Title: Proteome of human iPSC-derived hepatocyte-like cells at day 20 of transcription-factor-boosted differentiation compared with undifferentiated cells (1 to 295 of 1182)

Human induced pluripotent stem cells were taken through a staged cytokine protocol towards hepatocytes (endoderm, hepatic specification, then hepatocyte growth factor maturation). In this enhanced variant, doxycycline-inducible transgenes for the liver transcription factors HNF1, PROX1 and FOXA3 are switched on from day 4, and the late medium is supplemented with amino acids and glycine. Whole-cell lysates at the end of the protocol, day 20, were compared with undifferentiated cells at day 0.

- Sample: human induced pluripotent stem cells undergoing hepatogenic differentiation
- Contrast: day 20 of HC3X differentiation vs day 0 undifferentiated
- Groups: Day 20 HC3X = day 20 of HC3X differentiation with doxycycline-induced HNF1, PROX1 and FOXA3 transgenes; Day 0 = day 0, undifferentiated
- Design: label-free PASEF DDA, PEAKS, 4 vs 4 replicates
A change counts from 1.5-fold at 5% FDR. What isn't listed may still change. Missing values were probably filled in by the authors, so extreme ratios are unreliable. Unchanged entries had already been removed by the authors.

Of 1255 proteins compared, 518 were higher and 664 lower in “Day 20 HC3X” than in “Day 0”.

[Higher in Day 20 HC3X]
Hydroxymethylglutaryl-CoA synthase, mitochondrial (HMGCS2) [P54868]: 150-fold, 4/4 agree; 4-aminobutyrate aminotransferase mitochondrial (ABAT) [H3BRN4]: 79-fold, 4/4 agree; Villin-1 (VIL1) [P09327]: 70-fold, 4/4 agree; Neuroblast differentiation-associated protein AHNAK (AHNAK) [Q09666]: 51-fold, 4/4 agree; Leukotriene B4 12-hydroxydehydrogenase isoform CRA_a (LTB4DH) [A0A024R172]: 48-fold, 4/4 agree; Carbonic anhydrase 2 (CA2) [P00918]: 46-fold, 4/4 agree; Annexin A4 (ANXA4) [P09525]: 37-fold, 4/4 agree; Glutathione S-transferase kappa 1 (GSTK1) [Q9Y2Q3]: 36-fold, 4/4 agree; 3-ketoacyl-CoA thiolase, peroxisomal (ACAA1) [P09110]: 36-fold, 4/4 agree; Glutamine synthetase (GLUL) [P15104]: 31-fold, 4/4 agree.
Protein S100-A13 (S100A13) [Q99584]: 29-fold, 4/4 agree; Thiosulfate sulfurtransferase (TST) [Q16762]: 28-fold, 4/4 agree; Superoxide dismutase (SOD2) [Q7Z7M4]: 25-fold, 4/4 agree; Tripeptidyl-peptidase 1 (TPP1) [O14773]: 24-fold, 4/4 agree; Epididymis secretory sperm binding protein Li 78p (HEL-S-78p) [V9HVY1]: 21-fold, 4/4 agree; Dehydrogenase/reductase SDR family member 7 (DHRS7) [Q9Y394]: 20-fold, 4/4 agree; Vimentin (VIM) [P08670]: 19-fold, 4/4 agree; Short/branched chain specific acyl-CoA dehydrogenase, mitochondrial (ACADSB) [P45954]: 19-fold, 4/4 agree; Aldehyde dehydrogenase 6 family member A1 isoform CRA_b (ALDH6A1) [A0A024R6G4]: 19-fold, 4/4 agree; Ribosomal protein S6 kinase alpha-3 (RPS6KA3) [P51812]: 18-fold, 4/4 agree.
Protein S100-A16 (S100A16) [Q96FQ6]: 17-fold, 4/4 agree; Succinate--CoA ligase [GDP-forming] subunit beta, mitochondrial (SUCLG2) [Q96I99]: 17-fold, 4/4 agree; Bridging integrator 1 isoform CRA_a (BIN1) [A0A024RAI5]: 17-fold, 4/4 agree; Galactose mutarotase (GALM) [Q96C23]: 16-fold, 4/4 agree; Carboxypeptidase (CTSA) [X6R5C5]: 15-fold, 4/4 agree; Leukocyte elastase inhibitor (SERPINB1) [P30740]: 14-fold, 4/4 agree; Glutamate dehydrogenase 1, mitochondrial (GLUD1) [P00367]: 14-fold, 4/4 agree; Scavenger receptor class B member 2 isoform CRA_a (SCARB2) [A0A024RDG6]: 13-fold, 4/4 agree; Apolipoprotein E (APOE) [P02649]: 13-fold, 4/4 agree; Clusterin (CLU) [P10909]: 12-fold, 4/4 agree.
Beta-galactosidase (GLB1) [P16278]: 12-fold, 4/4 agree; Guanidinoacetate N-methyltransferase (GAMT) [Q14353]: 12-fold, 4/4 agree; Argininosuccinate lyase (ASL) [P04424]: 11-fold, 4/4 agree; Gamma-glutamyl hydrolase (GGH) [Q92820]: 11-fold, 4/4 agree; Protein disulfide-isomerase A5 (PDIA5) [Q14554]: 10-fold, 4/4 agree; Glutaredoxin-1 (GLRX) [P35754]: 10-fold, 4/4 agree; Isoaspartyl peptidase/L-asparaginase (ASRGL1) [Q7L266]: 10-fold, 4/4 agree; Aldehyde dehydrogenase 2 family (Mitochondrial) isoform CRA_c (ALDH2) [A0A384NPN7]: 9.8-fold, 4/4 agree; Keratin, type I cytoskeletal 19 (KRT19) [P08727]: 9.8-fold, 4/4 agree; Syntaxin-3 (STX3) [A0A0J9YW33]: 9.7-fold, 4/4 agree.
Calcium-transporting ATPase (ATP2B4) [A0A024R968]: 9.4-fold, 4/4 agree; Oxaloacetate tautomerase FAHD1, mitochondrial (FAHD1) [Q6P587]: 9.2-fold, 4/4 agree; Dicarbonyl/L-xylulose reductase isoform CRA_b (DCXR) [A0A384NY14]: 8.9-fold, 4/4 agree; Glycine amidinotransferase, mitochondrial (GATM) [P50440]: 8.8-fold, 4/4 agree; Argininosuccinate synthase (ASS1) [P00966]: 8.7-fold, 4/4 agree; Electron transfer flavoprotein subunit alpha, mitochondrial (ETFA) [P13804]: 8.5-fold, 4/4 agree; Beta-hexosaminidase (B4DVA7): 8.4-fold, 4/4 agree; Carboxypeptidase (B3KW79): 8.3-fold, 4/4 agree; Prenylcysteine oxidase 1 (PCYOX1) [Q9UHG3]: 8.3-fold, 4/4 agree; Protein S100-A10 (S100A10) [P60903]: 8.2-fold, 4/4 agree.
Beta-hexosaminidase subunit beta (HEXB) [P07686]: 8.1-fold, 4/4 agree; Adenylate kinase 4 mitochondrial (AK4) [A0A384N647]: 8.1-fold, 4/4 agree; Aspartyl/asparaginyl beta-hydroxylase (ASPH) [Q12797]: 7.9-fold, 4/4 agree; Epididymis secretory sperm binding protein Li 95n (HEL-S-95n) [V9HW89]: 7.8-fold, 4/4 agree; UMP-CMP kinase (CMPK1) [P30085]: 7.8-fold, 4/4 agree; GTP:AMP phosphotransferase AK3 mitochondrial (AK3) [Q7Z4Y4]: 7.7-fold, 4/4 agree; Nicotinate-nucleotide pyrophosphorylase [carboxylating] (QPRT) [Q15274]: 7.5-fold, 4/4 agree; Enhancer of mRNA-decapping protein 4 (EDC4) [Q6P2E9]: 7.4-fold, 4/4 agree; Syntaxin-12 (STX12) [Q86Y82]: 7.3-fold, 4/4 agree; Rho-related GTP-binding protein RhoC (RHOC) [Q5JR08]: 7.3-fold, 4/4 agree.
NADH-cytochrome b5 reductase (CYB5R3) [A0A024R4X0]: 7.2-fold, 4/4 agree; Electron transfer flavoprotein subunit beta (ETFB) [P38117]: 7.2-fold, 4/4 agree; Enoyl-CoA delta isomerase 2 mitochondrial (ECI2) [A0A0C4DGA2]: 7.1-fold, 4/4 agree; Fumarylacetoacetase (FAH) [P16930]: 7-fold, 4/4 agree; Collagen type XVIII alpha 1 isoform CRA_d (COL18A1) [D3DSM4]: 7-fold, 4/4 agree; NAD(P)H dehydrogenase [quinone] 1 (NQO1) [P15559]: 7-fold, 4/4 agree; Mitochondrial ornithine transporter 1 (SLC25A15) [Q9Y619]: 6.9-fold, 4/4 agree; Guanine nucleotide-binding protein G(I)/G(S)/G(O) subunit gamma-12 (GNG12) [Q9UBI6]: 6.9-fold, 4/4 agree; Heme binding protein 1 isoform CRA_a (HEBP1) [A0A024RAS8]: 6.9-fold, 4/4 agree; Protein kinase cAMP-dependent catalytic alpha isoform CRA_c (PRKACA) [A0A024R7J0]: 6.8-fold, 4/4 agree.
Secretory carrier-associated membrane protein (A8K769): 6.7-fold, 4/4 agree; 3-hydroxyisobutyrate dehydrogenase, mitochondrial (HIBADH) [P31937]: 6.7-fold, 4/4 agree; Cytochrome b5 (CYB5A) [P00167]: 6.7-fold, 4/4 agree; Cystathionine gamma-lyase (CTH) [P32929]: 6.6-fold, 4/4 agree; Annexin A3 (ANXA3) [P12429]: 6.6-fold, 4/4 agree; Mannose-6-phosphate isomerase (MPI) [P34949]: 6.5-fold, 4/4 agree; Septin-8 (SEPTIN8) [F8W8I8]: 6.5-fold, 4/4 agree; Creatine kinase B-type (CKB) [P12277]: 6.4-fold, 4/4 agree; Annexin A2 (ANXA2) [P07355]: 6.3-fold, 4/4 agree; Delta(3,5)-Delta(2,4)-dienoyl-CoA isomerase, mitochondrial (ECH1) [Q13011]: 6.2-fold, 4/4 agree.
Trifunctional enzyme subunit alpha, mitochondrial (HADHA) [P40939]: 6.2-fold, 4/4 agree; Acetyl-CoA acetyltransferase, mitochondrial (ACAT1) [P24752]: 6.2-fold, 4/4 agree; Small COPII coat GTPase SAR1B (SAR1B) [Q9Y6B6]: 6.1-fold, 4/4 agree; N-acetylglucosamine-6-sulfatase (A8K6V6): 6.1-fold, 4/4 agree; Isocitrate dehydrogenase [NAD] subunit gamma, mitochondrial (IDH3G) [P51553]: 6.1-fold, 4/4 agree; Alanine aminotransferase 2 (GPT2) [Q8TD30]: 6.1-fold, 4/4 agree; Omega-amidase NIT2 (NIT2) [Q9NQR4]: 6-fold, 4/4 agree; Enoyl Coenzyme A hydratase short chain 1 mitochondrial (ECHS1) [A0A384MDW7]: 6-fold, 4/4 agree; Trifunctional enzyme subunit beta, mitochondrial (HADHB) [P55084]: 5.9-fold, 4/4 agree; 2 4-dienoyl CoA reductase 1 mitochondrial isoform CRA_b (DECR1) [A0A024R9D7]: 5.9-fold, 4/4 agree.
Protein FAM162A (FAM162A) [Q96A26]: 5.8-fold, 4/4 agree; Cofilin 2 (Muscle) isoform CRA_a (CFL2) [Q549N0]: 5.7-fold, 4/4 agree; Vesicle-associated membrane protein 3 (VAMP3) [Q15836]: 5.6-fold, 4/4 agree; Medium-chain specific acyl-CoA dehydrogenase, mitochondrial (ACADM) [P11310]: 5.6-fold, 4/4 agree; Glyoxylate reductase/hydroxypyruvate reductase (GRHPR) [Q9UBQ7]: 5.6-fold, 4/4 agree; Epoxide hydrolase (EPHX1) [R4SBI6]: 5.6-fold, 4/4 agree; Sodium/potassium-transporting ATPase subunit beta (ATP1B1) [A3KLL5]: 5.6-fold, 4/4 agree; 3-ketoacyl-CoA thiolase mitochondrial (ACAA2) [A0A0B4J2A4]: 5.6-fold, 4/4 agree; Cytoplasmic aconitate hydratase (ACO1) [P21399]: 5.6-fold, 4/4 agree; Target of Myb1 membrane trafficking protein (TOM1) [O60784]: 5.5-fold, 4/4 agree.
Plastin-2 (LCP1) [P13796]: 5.5-fold, 4/4 agree; V-type proton ATPase 116 kDa subunit a 1 (ATP6V0A1) [Q93050]: 5.4-fold, 4/4 agree; Isocitrate dehydrogenase [NADP], mitochondrial (IDH2) [P48735]: 5.4-fold, 4/4 agree; Succinate--CoA ligase (SUCLG1) [Q6IAL5]: 5.4-fold, 4/4 agree; Syntaxin-binding protein 2 (STXBP2) [Q15833]: 5.4-fold, 4/4 agree; Carboxymethylenebutenolidase homolog (CMBL) [Q96DG6]: 5.3-fold, 4/4 agree; Protein disulfide-isomerase (P4HB) [P07237]: 5.3-fold, 4/4 agree; Protein NipSnap homolog 1 (NIPSNAP1) [Q9BPW8]: 5.3-fold, 4/4 agree; Glycogen phosphorylase, brain form (PYGB) [P11216]: 5.2-fold, 4/4 agree; CDGSH iron-sulfur domain-containing protein 1 (CISD1) [Q9NZ45]: 5.2-fold, 4/4 agree.
ATP-binding cassette sub-family D member 3 (ABCD3) [P28288]: 5.1-fold, 4/4 agree; Aldo-keto reductase family 1 member A1 (AKR1A1) [P14550]: 5.1-fold, 4/4 agree; Ethanolamine-phosphate cytidylyltransferase (PCYT2) [Q99447]: 5.1-fold, 4/4 agree; Dihydropteridine reductase (QDPR) [P09417]: 5-fold, 4/4 agree; N(G),N(G)-dimethylarginine dimethylaminohydrolase 1 (DDAH1) [O94760]: 5-fold, 4/4 agree; Aconitate hydratase mitochondrial (ACO2) [A2A274]: 4.9-fold, 4/4 agree; Phosphopantothenate--cysteine ligase (PPCS) [Q9HAB8]: 4.9-fold, 4/4 agree; Reticulon-4 (RTN4) [Q9NQC3]: 4.9-fold, 4/4 agree; Dual specificity protein phosphatase 3 (DUSP3) [P51452]: 4.9-fold, 4/4 agree; Corrinoid adenosyltransferase MMAB (MMAB) [Q96EY8]: 4.9-fold, 4/4 agree.
Flavin reductase (NADPH) (BLVRB) [P30043]: 4.9-fold, 4/4 agree; Very-long-chain enoyl-CoA reductase (TECR) [Q9NZ01]: 4.8-fold, 4/4 agree; Protein transport protein Sec24A (SEC24A) [O95486]: 4.8-fold, 4/4 agree; UDP-glucose 6-dehydrogenase (UGDH) [O60701]: 4.8-fold, 4/4 agree; 2-iminobutanoate/2-iminopropanoate deaminase (RIDA) [P52758]: 4.8-fold, 4/4 agree; Peroxiredoxin-like 2A (PRXL2A) [Q9BRX8]: 4.8-fold, 4/4 agree; Mitogen-activated protein kinase 1 (MAPK1) [P28482]: 4.8-fold, 4/4 agree; Transmembrane emp24 domain-containing protein 4 (TMED4) [Q7Z7H5]: 4.8-fold, 4/4 agree; Vesicle-trafficking protein SEC22b (SEC22B) [O75396]: 4.8-fold, 4/4 agree; Adenylate kinase 2, mitochondrial (AK2) [P54819]: 4.7-fold, 4/4 agree.
Apoptosis-inducing factor 1, mitochondrial (AIFM1) [O95831]: 4.6-fold, 4/4 agree; Protein NipSnap homolog 2 (NIPSNAP2) [O75323]: 4.6-fold, 4/4 agree; Palmitoyl-protein thioesterase ABHD10, mitochondrial (ABHD10) [Q9NUJ1]: 4.5-fold, 4/4 agree; V-ral simian leukemia viral oncogene homolog B (Ras related GTP binding protein) isoform CRA_a (RALB) [A0A024RAG3]: 4.5-fold, 4/4 agree; Glutathione S-transferase omega-1 (GSTO1) [P78417]: 4.5-fold, 4/4 agree; Adenylate kinase isoenzyme 1 (AK1) [Q5T9B7]: 4.4-fold, 4/4 agree; Emopamil binding protein (EBP) [A0A024QYX0]: 4.4-fold, 4/4 agree; MICOS complex subunit MIC13 (MICOS13) [A0A140TA86]: 4.4-fold, 4/4 agree; Mitochondrial carrier homolog 2 (MTCH2) [Q9Y6C9]: 4.4-fold, 4/4 agree; Aflatoxin B1 aldehyde reductase member 2 (AKR7A2) [O43488]: 4.4-fold, 4/4 agree.
Aminoacylase-1 (ACY1) [Q03154]: 4.3-fold, 4/4 agree; Src substrate cortactin (CTTN) [Q14247]: 4.3-fold, 4/4 agree; Septin-7 (SEPTIN7) [Q16181]: 4.3-fold, 4/4 agree; 3-mercaptopyruvate sulfurtransferase (MPST) [P25325]: 4.3-fold, 4/4 agree; Galactokinase (GALK1) [P51570]: 4.3-fold, 4/4 agree; Succinate dehydrogenase [ubiquinone] iron-sulfur subunit, mitochondrial (SDHB) [P21912]: 4.2-fold, 4/4 agree; Inorganic pyrophosphatase 2, mitochondrial (PPA2) [Q9H2U2]: 4.2-fold, 4/4 agree; Brain acid soluble protein 1 (BASP1) [P80723]: 4.2-fold, 4/4 agree.

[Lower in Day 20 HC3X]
Cyclin-dependent kinase 1 (CDK1) [P06493]: 55-fold, 3/3 agree; DNA replication licensing factor MCM2 (MCM2) [P49736]: 53-fold, 4/4 agree; Nuclear autoantigenic sperm protein (NASP) [P49321]: 36-fold, 4/4 agree; Protein lin-28 homolog A (LIN28A) [Q9H9Z2]: 34-fold, 4/4 agree; Deoxyuridine 5'-triphosphate nucleotidohydrolase, mitochondrial (DUT) [P33316]: 24-fold, 4/4 agree; Podocalyxin (PODXL) [O00592]: 24-fold, 4/4 agree; Epididymis secretory sperm binding protein (RCC2) [A0A024RAC5]: 22-fold, 4/4 agree; Proliferating cell nuclear antigen (PCNA) [Q6FHF5]: 21-fold, 4/4 agree; Importin subunit alpha-1 (KPNA2) [P52292]: 19-fold, 4/4 agree; Gap junction alpha-1 protein (GJA1) [P17302]: 18-fold, 4/4 agree; Y-box-binding protein 3 (YBX3) [P16989]: 17-fold, 2/2 agree; PC4 and SFRS1-interacting protein (PSIP1) [O75475]: 17-fold, 4/4 agree; Cysteine and glycine-rich protein 2 isoform CRA_a (CSRP2) [A0A024RBB5]: 17-fold, 4/4 agree; 3-hydroxy-3-methylglutaryl coenzyme A synthase (Q8N995): 16-fold, 4/4 agree; Drebrin (DBN1) [Q16643]: 16-fold, 4/4 agree; Nucleolar RNA helicase 2 (DDX21) [Q9NR30]: 15-fold, 4/4 agree; DNA replication licensing factor MCM6 (MCM6) [Q14566]: 14-fold, 4/4 agree.
DNA helicase (MCM5) [B1AHB0]: 13-fold, 4/4 agree; High glucose-regulated protein 8 (YTHDF2) [B5BU99]: 12-fold, 4/4 agree; High mobility group protein B3 (HMGB3) [O15347]: 12-fold, 4/4 agree; MARCKS-related protein (MARCKSL1) [P49006]: 11-fold, 4/4 agree; N-alpha-acetyltransferase 15, NatA auxiliary subunit (NAA15) [Q9BXJ9]: 11-fold, 4/4 agree; SWI/SNF-related matrix-associated actin-dependent regulator of chromatin subfamily A member 5 (SMARCA5) [O60264]: 11-fold, 4/4 agree; Developmentally-regulated GTP-binding protein 1 (DRG1) [Q9Y295]: 10-fold, 4/4 agree; SET (SET) [Q5VXV3]: 9.9-fold, 4/4 agree; GEMIN5 protein (GEMIN5) [B7ZLC9]: 9.8-fold, 4/4 agree; Histone acetyltransferase type B catalytic subunit (HAT1) [O14929]: 9.7-fold, 4/4 agree; Peptidyl-prolyl cis-trans isomerase FKBP4 (FKBP4) [Q02790]: 9.6-fold, 4/4 agree; Histone-binding protein RBBP4 (RBBP4) [Q09028]: 9.5-fold, 4/4 agree; Glypican-4 (GPC4) [O75487]: 9-fold, 4/4 agree; Histone H1.3 (H1-3) [P16402]: 8.7-fold, 4/4 agree; Pescadillo homolog (PES1) [B2RDF2]: 8.7-fold, 4/4 agree; Ubiquitin carboxyl-terminal hydrolase isozyme L1 (UCHL1) [P09936]: 8-fold, 4/4 agree; Probable ATP-dependent RNA helicase DDX5 (DDX5) [P17844]: 7.9-fold, 4/4 agree.
Ribosomal L1 domain-containing protein 1 (RSL1D1) [O76021]: 7.9-fold, 4/4 agree; Calcyclin-binding protein (CACYBP) [Q9HB71]: 7.8-fold, 4/4 agree; Proteasome activator complex subunit 3 (PSME3) [P61289]: 7.7-fold, 4/4 agree; Transcription factor BTF3 (BTF3) [D6RDG3]: 7.7-fold, 4/4 agree; CAD protein (CAD) [F8VPD4]: 7.6-fold, 4/4 agree; 5'-3' exoribonuclease 2 (XRN2) [Q9H0D6]: 7.5-fold, 4/4 agree; Eukaryotic translation initiation factor 2A (EIF2A) [Q9BY44]: 7.5-fold, 4/4 agree; Histone deacetylase 2 (HDAC2) [Q92769]: 7.4-fold, 4/4 agree; FACT complex subunit SSRP1 (SSRP1) [A0A024R4Z6]: 7.4-fold, 4/4 agree; Methylosome subunit pICln (CLNS1A) [P54105]: 7.2-fold, 4/4 agree; Adenylosuccinate synthetase isozyme 2 (ADSS2) [P30520]: 7.2-fold, 4/4 agree; Putative RNA-binding protein Luc7-like 1 (LUC7L) [Q9NQ29]: 7.1-fold, 4/4 agree; FACT complex subunit SPT16 (SUPT16H) [Q9Y5B9]: 7-fold, 4/4 agree; Ribose-phosphate pyrophosphokinase 2 (PRPS2) [P11908]: 6.8-fold, 4/4 agree; Acetyl-CoA carboxylase 1 (ACACA) [Q13085]: 6.8-fold, 4/4 agree; Ribosome production factor 2 homolog (RPF2) [Q9H7B2]: 6.7-fold, 4/4 agree; DNA mismatch repair protein Msh2 (MSH2) [P43246]: 6.7-fold, 4/4 agree.
DNA replication licensing factor MCM7 (MCM7) [A0A0S2Z4A5]: 6.7-fold, 4/4 agree; GMP synthase [glutamine-hydrolyzing] (GMPS) [P49915]: 6.6-fold, 4/4 agree; Flap endonuclease 1 (FEN1) [P39748]: 6.6-fold, 4/4 agree; Proteasome assembly chaperone 1 (PSMG1) [O95456]: 6.6-fold, 4/4 agree; cDNA FLJ51387 highly similar to Asparagine synthetase (glutamine-hydrolyzing) (B4DY32): 6.5-fold, 4/4 agree; Nucleoplasmin-3 (NPM3) [O75607]: 6.5-fold, 4/4 agree; A-kinase anchor protein 12 (AKAP12) [Q02952]: 6.4-fold, 4/4 agree; Calponin (CNN2) [B4DDF4]: 6.4-fold, 4/4 agree; Transcription intermediary factor 1-beta (TRIM28) [Q13263]: 6.4-fold, 4/4 agree; Nascent polypeptide-associated complex subunit alpha, muscle-specific form (NACA) [E9PAV3]: 6.3-fold, 4/4 agree; 28S rRNA (cytosine(4447)-C(5))-methyltransferase (NOP2) [P46087]: 6.2-fold, 4/4 agree; Thyroid receptor-interacting protein 6 (TRIP6) [Q15654]: 6.1-fold, 4/4 agree; Protein LSM14 homolog A (LSM14A) [Q8ND56]: 6.1-fold, 4/4 agree; Fascin (FSCN1) [Q16658]: 6.1-fold, 4/4 agree; Peptidyl-prolyl cis-trans isomerase D (PPID) [Q08752]: 6-fold, 4/4 agree; Centrin-2 (CETN2) [P41208]: 5.9-fold, 4/4 agree; SERPINE1 mRNA-binding protein 1 (SERBP1) [Q8NC51]: 5.9-fold, 4/4 agree.
Tubulin beta-2B chain (TUBB2B) [Q9BVA1]: 5.9-fold, 4/4 agree; Amidophosphoribosyltransferase (PPAT) [Q06203]: 5.7-fold, 4/4 agree; Claudin-6 (CLDN6) [P56747]: 5.7-fold, 4/4 agree; Cold shock domain containing E1 RNA-binding isoform CRA_a (CSDE1) [A0A024R0E2]: 5.7-fold, 4/4 agree; RNA-binding protein 4 (RBM4) [Q9BWF3]: 5.7-fold, 4/4 agree; Ras GTPase-activating protein-binding protein 1 (G3BP1) [Q13283]: 5.6-fold, 4/4 agree; Uncharacterized protein DKFZp686M0430 (DKFZp686M0430) [Q5CZB5]: 5.6-fold, 4/4 agree; Y-box-binding protein 1 (YBX1) [P67809]: 5.6-fold, 4/4 agree; Importin-5 (IPO5) [O00410]: 5.5-fold, 4/4 agree; ATP-dependent RNA helicase DDX42 (DDX42) [Q86XP3]: 5.5-fold, 4/4 agree; Cytosolic acyl coenzyme A thioester hydrolase (ACOT7) [O00154]: 5.5-fold, 4/4 agree; Polyadenylate-binding protein 2 (PABPN1) [Q86U42]: 5.4-fold, 4/4 agree; Phosphoserine aminotransferase (B4DHQ3): 5.4-fold, 4/4 agree; ATP-binding cassette sub-family E member 1 (ABCE1) [P61221]: 5.4-fold, 4/4 agree; cDNA FLJ52148 highly similar to Apoptosis inhibitor 5 (B4DDR3): 5.4-fold, 4/4 agree; Tetratricopeptide repeat protein 1 (TTC1) [Q99614]: 5.4-fold, 4/4 agree; Acyl-CoA 6-desaturase (FADS2) [O95864]: 5.4-fold, 4/4 agree.
CUG triplet repeat RNA binding protein 1 isoform CRA_c (CELF1) [G5EA30]: 5.3-fold, 4/4 agree; Splicing factor 3a subunit 1 120kDa isoform CRA_a (SF3A1) [A0A024R1K8]: 5.3-fold, 4/4 agree; Inosine-5'-monophosphate dehydrogenase 2 (IMPDH2) [P12268]: 5.3-fold, 4/4 agree; Protein arginine N-methyltransferase 5 (PRMT5) [O14744]: 5.3-fold, 4/4 agree; Basic leucine zipper and W2 domain-containing protein 2 (BZW2) [E7ETZ4]: 5.3-fold, 4/4 agree; Serine/arginine-rich splicing factor 6 (SRSF6) [Q13247]: 5.2-fold, 4/4 agree; Heterogeneous nuclear ribonucleoprotein A/B (HNRNPAB) [D6R9P3]: 5.2-fold, 4/4 agree; Periodic tryptophan protein 1 homolog (PWP1) [Q13610]: 5.2-fold, 4/4 agree; Zyxin (ZYX) [Q15942]: 5.1-fold, 4/4 agree; DNA mismatch repair protein Msh6 (MSH6) [P52701]: 5.1-fold, 4/4 agree; RuvB-like helicase (RUVBL1) [B5BUB1]: 5.1-fold, 4/4 agree; Prothymosin alpha (PTMA) [B8ZZQ6]: 5-fold, 4/4 agree; C-terminal-binding protein 2 (CTBP2) [P56545]: 5-fold, 4/4 agree; C-1-tetrahydrofolate synthase, cytoplasmic (MTHFD1) [P11586]: 5-fold, 4/4 agree; Microtubule-associated protein 1B (MAP1B) [P46821]: 4.9-fold, 4/4 agree; Leucine--tRNA ligase, cytoplasmic (LARS1) [Q9P2J5]: 4.9-fold, 4/4 agree; Ubiquitin carboxyl-terminal hydrolase 10 (USP10) [Q14694]: 4.9-fold, 4/4 agree.
Heat shock protein HSP 90-beta (HSP90AB1) [P08238]: 4.9-fold, 4/4 agree; Nucleolar GTP-binding protein 1 (GTPBP4) [D2CFK9]: 4.9-fold, 4/4 agree; U2 snRNP-associated SURP motif-containing protein (U2SURP) [O15042]: 4.8-fold, 4/4 agree; Importin-7 (IPO7) [O95373]: 4.7-fold, 4/4 agree; RuvB-like 2 (RUVBL2) [Q9Y230]: 4.7-fold, 4/4 agree; Ribosome biogenesis regulatory protein homolog (RRS1) [Q15050]: 4.7-fold, 4/4 agree; S-adenosylmethionine synthase isoform type-2 (MAT2A) [P31153]: 4.7-fold, 4/4 agree; Nuclear migration protein nudC (NUDC) [Q9Y266]: 4.7-fold, 4/4 agree; Cystathionine beta-synthase (CBS) [P35520]: 4.7-fold, 4/4 agree; cDNA FLJ78268 highly similar to Homo sapiens fusion (involved in t(12 (A8K4H1): 4.6-fold, 4/4 agree; DNA-directed RNA polymerases I, II, and III subunit RPABC1 (POLR2E) [P19388]: 4.6-fold, 4/4 agree; Exosome RNA helicase MTR4 (MTREX) [P42285]: 4.6-fold, 4/4 agree; RAB13 protein (RAB13) [Q504R6]: 4.6-fold, 4/4 agree; Selenide, water dikinase 1 (SEPHS1) [P49903]: 4.6-fold, 4/4 agree; Acidic leucine-rich nuclear phosphoprotein 32 family member E (ANP32E) [Q9BTT0]: 4.5-fold, 4/4 agree; RAN binding protein 1 isoform CRA_g (RANBP1) [A0A140VK94]: 4.5-fold, 4/4 agree; CCHC-type zinc finger nucleic acid binding protein isoform 3 (CNBP) [A0A0S2Z4K2]: 4.4-fold, 4/4 agree.
Eukaryotic initiation factor 4A-I (EIF4A1) [P60842]: 4.4-fold, 4/4 agree; Methionine aminopeptidase 2 (METAP2) [A0A140VJE3]: 4.4-fold, 4/4 agree; Probable ATP-dependent RNA helicase DDX6 (DDX6) [P26196]: 4.4-fold, 4/4 agree; Nuclear pore complex protein Nup50 (NUP50) [Q9UKX7]: 4.4-fold, 4/4 agree; Phosphoribosylaminoimidazole carboxylase phosphoribosylaminoimidazole succinocarboxamide synthetase isoform CRA_c (PAICS) [A0A024RD93]: 4.4-fold, 4/4 agree; RNA-binding protein 12 (RBM12) [Q9NTZ6]: 4.4-fold, 4/4 agree; Melanoma-associated antigen D2 (MAGED2) [Q5H909]: 4.4-fold, 4/4 agree; Hexokinase-2 (HK2) [P52789]: 4.3-fold, 4/4 agree; NudC domain-containing protein 1 (NUDCD1) [Q96RS6]: 4.3-fold, 4/4 agree; Transcription elongation factor A protein 1 (TCEA1) [A0A1W2PPZ5]: 4.3-fold, 4/4 agree; cDNA FLJ92810 highly similar to Homo sapiens protein phosphatase 1G (formerly 2C) magnesium-dependent gamma isoform (PPM1G) mRNA (B2R665): 4.3-fold, 4/4 agree; Ribonucleoside-diphosphate reductase large subunit (RRM1) [P23921]: 4.3-fold, 4/4 agree; Heat shock 105kDa/110kDa protein 1 isoform CRA_a (HSPH1) [A0A024RDQ0]: 4.3-fold, 4/4 agree; Zinc finger CCCH-type antiviral protein 1 (ZC3HAV1) [Q7Z2W4]: 4.3-fold, 4/4 agree; Proliferation-associated protein 2G4 (PA2G4) [Q9UQ80]: 4.3-fold, 4/4 agree; La-related protein 1 (LARP1) [Q6PKG0]: 4.2-fold, 4/4 agree; Nucleotide triphosphate diphosphatase NUDT15 (NUDT15) [Q9NV35]: 4.2-fold, 4/4 agree.
Valine--tRNA ligase (VARS1) [P26640]: 4.2-fold, 4/4 agree; 40S ribosomal protein S21 (RPS21) [Q8WVC2]: 4.1-fold, 4/4 agree; Protein DEK (DEK) [P35659]: 4.1-fold, 4/4 agree; Poly [ADP-ribose] polymerase 1 (PARP1) [P09874]: 4.1-fold, 4/4 agree; Peptidylprolyl isomerase (FKBP10) [A0A024R1W3]: 4.1-fold, 4/4 agree; Phenylalanine--tRNA ligase alpha subunit (FARSA) [Q9Y285]: 4.1-fold, 4/4 agree; Autoantigen La (SSB) [B5BUB5]: 4-fold, 4/4 agree; Heterogeneous nuclear ribonucleoprotein A0 (HNRNPA0) [Q13151]: 4-fold, 4/4 agree; Nucleolar and coiled-body phosphoprotein 1 (NOLC1) [A0A0A0MRM9]: 4-fold, 4/4 agree; High mobility group protein B2 (HMGB2) [P26583]: 4-fold, 4/4 agree; Transportin 3 isoform CRA_b (TNPO3) [A0A024R794]: 4-fold, 4/4 agree.

Ketogenic HMGCS2 shows the largest increase, followed by other liver metabolic enzymes such as glutamine synthetase (GLUL), ABAT, thiosulfate sulfurtransferase and GLUD1. The pluripotency factor LIN28A and proliferation proteins (CDK1, MCM2, PCNA) drop sharply. Several aminoacyl-tRNA synthetases (LARS1, DARS1, HARS1) and the initiation factor EIF3F are also lower, in line with reduced translation capacity as hepatic cells mature.